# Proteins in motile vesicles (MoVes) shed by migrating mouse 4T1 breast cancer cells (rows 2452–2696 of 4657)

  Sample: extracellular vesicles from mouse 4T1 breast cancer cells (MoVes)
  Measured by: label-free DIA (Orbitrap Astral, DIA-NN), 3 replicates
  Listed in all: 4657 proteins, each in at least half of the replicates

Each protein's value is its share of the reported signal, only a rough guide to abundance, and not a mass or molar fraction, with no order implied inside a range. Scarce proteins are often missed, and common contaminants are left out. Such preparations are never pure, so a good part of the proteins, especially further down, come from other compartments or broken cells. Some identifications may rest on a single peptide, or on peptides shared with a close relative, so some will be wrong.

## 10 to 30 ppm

| gene | accession | known location |
| --- | --- | --- |
| Abcd4 | O89016 | endoplasmic reticulum and lysosome |
| Acat2 | Q8CAY6 | cytoplasm and cytosol |
| Acp3 | Q8CE08 | secreted and cell membrane |
| Acyp1 | P56376 |  |
| Adcy7 | P51829 | membrane |
| Add1 | Q9QYC0 | cytoplasm and cytoskeleton |
| Agap1 | Q8BXK8 | cytoplasm |
| Ago2 | Q8CJG0 | cytoplasm and p-body |
| Ahcyl1 | Q80SW1 | endoplasmic reticulum and cytoplasm |
| Amfr | Q9R049 | endoplasmic reticulum |
| Angptl2 | Q9R045 | secreted |
| Anln | Q8K298 | nucleus and cytoplasm |
| Ap1m2 | Q9WVP1 | Golgi and cytoplasmic vesicle |
| Appl1 | Q8K3H0 | early endosome membrane and nucleus |
| Arcn1 | Q5XJY5 | cytoplasm and Golgi |
| Arhgap18 | Q8K0Q5 | cytoplasm |
| Arl3 | Q9WUL7 | Golgi and cytoplasm |
| Arl4c | P61208 | cell projection and filopodium |
| Arvcf | P98203 | cell junction and adherens junction |
| Atp6v1f | Q9D1K2 | cytoplasmic vesicle and secretory vesicle |
| Atp6v1g1 | Q9CR51 | apical cell membrane |
| Atpaf2 | Q91YY4 | mitochondrion |
| Atpsckmt | Q9D1Z3 | mitochondrion |
| Atxn10 | P28658 | cytoplasm and perinuclear region |
| B4galt3 | Q91YY2 | Golgi |
| Bag3 | Q9JLV1 | nucleus and cytoplasm |
| Bag5 | Q8CI32 |  |
| Bckdk | O55028 | mitochondrion |
| Birc6 | O88738 | Golgi and endosome |
| Bmpr2 | O35607 | cell membrane |
| Bri3 | P28662 | lysosome and cytoplasm |
| Bzw1 | Q9CQC6 |  |
| Capn1 | O35350 | cytoplasm and cell membrane |
| Carnmt1 | Q80UY1 | cytoplasm and cytosol |
| Casp8 | O89110 | cytoplasm and nucleus |
| Cbfb | Q08024 | nucleus |
| Cc2d1b | Q8BRN9 | nucleus |
| Ccny | Q8BGU5 | cell membrane |
| Cgn | P59242 | cell junction and tight junction |
| Chmp4c | Q9D7F7 | cytoplasm and cytosol |
| Chpf | Q6IQX7 | Golgi and cytoplasm |
| Ckap5 | A2AGT5 | cytoplasm and cytoskeleton |
| Clint1 | Q99KN9 | cytoplasm and perinuclear region |
| Cmc1 | Q9CPZ8 | mitochondrion |
| Cog2 | Q921L5 | Golgi |
| Cops7a | Q9CZ04 | cytoplasm and nucleus |
| Copz1 | P61924 | cytoplasm and Golgi |
| Coq2 | Q66JT7 | mitochondrion |
| Coq5 | Q9CXI0 | mitochondrion |
| Coq7 | P97478 | mitochondrion |
| Cox7a2l | Q61387 | mitochondrion |
| Crkl | P47941 |  |
| Csgalnact2 | Q8C1F4 | Golgi |
| Csnk1g1 | Q8BTH8 | cytoplasm |
| Ctsw | P56203 | endoplasmic reticulum |
| Cxcl1 | P12850 | secreted |
| Dcun1d1 | Q9QZ73 | nucleus and cytoplasm |
| Ddx1 | Q91VR5 | nucleus and cytoplasm |
| Decr2 | Q9WV68 | peroxisome |
| Dennd2d | Q91VV4 | cytoplasm |
| Denr | Q9CQJ6 | cytoplasm |
| Dglucy | Q8BH86 | mitochondrion |
| Dipk1a | Q9D6I7 | endoplasmic reticulum |
| Dipk1b | Q99ML4 | endoplasmic reticulum |
| Dnajb6 | O54946 | cytoplasm and perinuclear region |
| Dnajc1 | Q61712 | endoplasmic reticulum and nucleus |
| Dnajc8 | Q6NZB0 | nucleus |
| Dnm2 | P39054 | cytoplasm and cytoskeleton |
| Dock5 | B2RY04 | cytoplasm and cell membrane |
| Dolk | Q8R2Y3 | endoplasmic reticulum |
| Dynll1 | P63168 | cytoplasm and cytoskeleton |
| Efemp2 | Q9WVJ9 | secreted and extracellular space |
| Eif3c | Q8R1B4 | cytoplasm |
| Eif3f | Q9DCH4 | cytoplasm |
| Eif3j1 | Q3UGC7 | cytoplasm |
| Eif3l | Q8QZY1 | cytoplasm |
| Eif3m | Q99JX4 | cytoplasm |
| Eif5 | P59325 | cytoplasm |
| Eloc | P83940 | nucleus |
| Eml2 | Q7TNG5 | cytoplasm and cytoskeleton |
| Enah | Q03173 | cytoplasm and cytoskeleton |
| Entpd5 | Q9WUZ9 | endoplasmic reticulum and secreted |
| Eps8 | Q08509 | cytoplasm and cell cortex |
| Ext1 | P97464 | Golgi and endoplasmic reticulum |
| Fastkd5 | Q7TMV3 | mitochondrion |
| Fbxw11 | Q5SRY7 | cytoplasm and nucleus |
| Fcho2 | Q3UQN2 | membrane and clathrin-coated pit |
| Fgfbp1 | O70514 | secreted and extracellular space |
| Fitm2 | P59266 | endoplasmic reticulum |
| Flii | Q9JJ28 | nucleus and cytoplasm |
| Flvcr1 | B2RXV4 | cell membrane and mitochondrion |
| Fnbp1l | Q8K012 | cytoplasm and cytoskeleton |
| Frmd8 | Q3UFK8 | cytoplasm and cytosol |
| Fundc2 | Q9D6K8 | mitochondrion and nucleus |
| Ggcx | Q9QYC7 | endoplasmic reticulum |
| Glrx | Q9QUH0 | cytoplasm |
| Gnpat | P98192 | peroxisome |
| Gphn | Q8BUV3 | postsynaptic cell membrane and cell membrane |
| Gpr89 | Q8BS95 | Golgi |
| Gstm5 | P48774 | cytoplasm |
| Guf1 | Q8C3X4 | mitochondrion |
| Gyg1 | Q9R062 | cytoplasm and nucleus |
| H3c2 | P84228 | nucleus and chromosome |
| H60b | B1B212 | cell membrane |
| Hgs | Q99LI8 | cytoplasm and early endosome membrane |
| Hsd3b7 | Q9EQC1 | endoplasmic reticulum |
| Hspbp1 | Q99P31 |  |
| Htt | P42859 | cytoplasm and nucleus |
| Ifnar1 | P33896 | cell membrane and late endosome |
| Inpp1 | P49442 |  |
| Inpp4a | Q9EPW0 | early endosome membrane and recycling endosome membrane |
| Itpr3 | P70227 | endoplasmic reticulum and cytoplasmic vesicle |
| Jak2 | Q62120 | endomembrane system and cytoplasm |
| Kctd3 | Q8BFX3 | cell membrane |
| Klhl9 | Q6ZPT1 |  |
| Ktn1 | Q61595 | endoplasmic reticulum |
| Lamb2 | Q61292 | secreted and extracellular space |
| Lamtor1 | Q9CQ22 | lysosome and late endosome membrane |
| Lclat1 | Q3UN02 | endoplasmic reticulum |
| Leprotl1 | Q9CQ74 | membrane |
| Lgals9 | O08573 | cytoplasm and nucleus |
| Llgl1 | Q80Y17 | early endosome membrane and Golgi |
| Lrfn4 | Q80XU8 | membrane |
| Lrrc8b | Q5DU41 | cell membrane and endoplasmic reticulum |
| Lrrc8d | Q8BGR2 | cell membrane and endoplasmic reticulum |
| Ly6c1 | P0CW02 | cell membrane |
| Marchf5 | Q3KNM2 | mitochondrion and endoplasmic reticulum |
| Marveld2 | Q3UZP0 | cell membrane and cell junction |
| Meak7 | Q8K0P3 | membrane and cytoplasm |
| Mgme1 | Q9CXC3 | mitochondrion |
| Mlycd | Q99J39 | cytoplasm and mitochondrion |
| Mospd2 | Q9CWP6 | endoplasmic reticulum |
| Mrgpre | Q91ZB7 | cell membrane |
| Mrpl42 | Q9CPV3 | mitochondrion |
| Myo5a | Q99104 |  |
| Myo9b | Q9QY06 | cytoplasm and cell cortex |
| Napg | Q9CWZ7 | membrane and Golgi |
| Ndc1 | Q8VCB1 | nucleus and nuclear pore complex |
| Nhlrc2 | Q8BZW8 | cytoplasm and cytosol |
| Nif3l1 | Q9EQ80 | cytoplasm and nucleus |
| Nipal2 | Q91WC7 | membrane |
| Nme3 | Q9WV85 | mitochondrion and cytoplasm |
| Nup93 | Q8BJ71 | nucleus and nuclear pore complex |
| Odr4 | Q4PJX1 | membrane |
| P2rx7 | Q9Z1M0 | cell membrane |
| Parl | Q5XJY4 | mitochondrion and nucleus |
| Pbdc1 | Q9D0B6 |  |
| Pdss1 | Q33DR2 | mitochondrion |
| Pfdn1 | Q9CWM4 |  |
| Pfdn2 | O70591 | nucleus and cytoplasm |
| Pfkl | P12382 | cytoplasm |
| Pgm2 | Q7TSV4 | cytoplasm and cytosol |
| Pik3r1 | P26450 |  |
| Pkn2 | Q8BWW9 | cytoplasm and nucleus |
| Pld1 | Q9Z280 | cytoplasm and perinuclear region |
| Plekhh2 | Q8C115 | cytoplasm and cytoskeleton |
| Plin3 | Q9DBG5 | lipid droplet and endosome membrane |
| Postn | Q62009 | Golgi and secreted |
| Ppp1r12a | Q9DBR7 | cytoplasm and cytoskeleton |
| Ppp1r12b | Q8BG95 | cytoplasm and cytoskeleton |
| Ppp1r7 | Q3UM45 | nucleus |
| Ppp3cb | P48453 | cytoplasm |
| Prmt5 | Q8CIG8 | cytoplasm and nucleus |
| Psmb4 | P99026 | cytoplasm and nucleus |
| Psmc1 | P62192 | cytoplasm and nucleus |
| Psmd11 | Q8BG32 |  |
| Psmd2 | Q8VDM4 |  |
| Ptcd1 | Q8C2E4 | mitochondrion |
| Purb | O35295 | nucleus |
| Pusl1 | A2ADA5 |  |
| Pygb | Q8CI94 |  |
| Pyroxd2 | Q3U4I7 | mitochondrion |
| Rabl3 | Q9D4V7 |  |
| Rap1a | P62835 | cell membrane and cell junction |
| Rap2c | Q8BU31 | cytoplasm and recycling endosome membrane |
| Rcc2 | Q8BK67 | nucleus and nucleolus |
| RO60 | O08848 | cytoplasm |
| Rpl15 | Q9CZM2 | cytoplasm |
| Rraga | Q80X95 | cytoplasm and nucleus |
| Rragc | Q99K70 | cytoplasm and nucleus |
| Rspry1 | Q8BVR6 | secreted |
| Ruvbl1 | P60122 | nucleus and nucleoplasm |
| Ruvbl2 | Q9WTM5 | nucleus and nucleoplasm |
| Sars2 | Q9JJL8 | mitochondrion |
| Sbds | P70122 | cytoplasm and nucleus |
| Scara3 | Q8C850 | endoplasmic reticulum and Golgi |
| Scin | Q60604 | cytoplasm and cytoskeleton |
| Scpep1 | Q920A5 | secreted |
| Scrib | Q80U72 | cell membrane and cell junction |
| Sdf4 | Q61112 | Golgi |
| Sdhaf4 | Q8BTE0 | mitochondrion |
| Sec61a2 | Q9JLR1 | endoplasmic reticulum |
| Serinc3 | Q9QZI9 | cell membrane and Golgi |
| Serinc5 | Q8BHJ6 | cell membrane |
| Serpinb2 | P12388 | cytoplasm and secreted |
| Sgpl1 | Q8R0X7 | endoplasmic reticulum |
| Slc20a2 | Q80UP8 | cell membrane and apical cell membrane |
| Slc25a14 | Q9Z2B2 | mitochondrion |
| Slc25a16 | Q8C0K5 | mitochondrion |
| Slc25a23 | Q6GQS1 | mitochondrion |
| Slc25a25 | A2ASZ8 | mitochondrion |
| Slc25a29 | Q8BL03 | mitochondrion |
| Slc30a6 | Q8BJM5 | Golgi |
| Slc39a1 | Q9QZ03 | cell membrane and endoplasmic reticulum |
| Smu1 | Q3UKJ7 | cytoplasm and nucleus |
| Snx12 | O70493 | membrane |
| Snx5 | Q9D8U8 | endosome and early endosome |
| Spred1 | Q924S8 | cell membrane and membrane |
| Srgap2 | Q91Z67 | cell membrane and cell projection |
| St3gal6 | Q8VIB3 | Golgi |
| Stim1 | P70302 | cell membrane and endoplasmic reticulum |
| Stk3 | Q9JI10 | cytoplasm and nucleus |
| Taok3 | Q8BYC6 | cytoplasm and cell membrane |
| Tbc1d15 | Q9CXF4 | cytoplasm |
| Tctn1 | Q8BZ64 | cytoplasm and cytoskeleton |
| Tgfbr1 | Q64729 | cell membrane and cell junction |
| Tgm2 | P21981 | cytoplasm and cytosol |
| Thoc5 | Q8BKT7 | nucleus and cytoplasm |
| Tmeff1 | Q6PFE7 | cell membrane |
| Tmem106a | Q8VC04 | cell membrane |
| Tmem248 | Q3TBN1 | membrane |
| Tmem59 | Q9QY73 | late endosome membrane and lysosome |
| Tnfrsf10b | Q9QZM4 | membrane |
| Tnfrsf1b | P25119 | membrane |
| Tns3 | Q5SSZ5 | cell junction and focal adhesion |
| Tpp2 | Q64514 | cytoplasm and nucleus |
| Trip6 | Q9Z1Y4 | cytoplasm and cytoskeleton |
| Tsc22d2 | E9Q7M2 |  |
| Tsnax | Q9QZE7 | cytoplasm and perinuclear region |
| Txndc11 | Q8K2W3 | endoplasmic reticulum |
| Ubr5 | Q80TP3 | nucleus and cytoplasm |
| Ufd1 | P70362 | nucleus and cytoplasm |
| Usp24 | B1AY13 |  |
| Usp47 | Q8BY87 | cytoplasm |
| Usp5 | P56399 | cytoplasm and stress granule |
| Usp7 | Q6A4J8 | nucleus and cytoplasm |
| Vmp1 | Q99KU0 | endoplasmic reticulum and cell membrane |
| Vps11 | Q91W86 | late endosome membrane and lysosome |
| Vps18 | Q8R307 | late endosome membrane and lysosome |
| Vta1 | Q9CR26 | cytoplasm and endosome membrane |
| Wdr77 | Q99J09 | nucleus and cytoplasm |
| Xpo1 | Q6P5F9 | cytoplasm and nucleus |
| Yif1b | Q9CX30 | endoplasmic reticulum and Golgi |
| Yrdc | Q3U5F4 | cytoplasm and mitochondrion |
| Zdhhc9 | P59268 | endoplasmic reticulum and Golgi |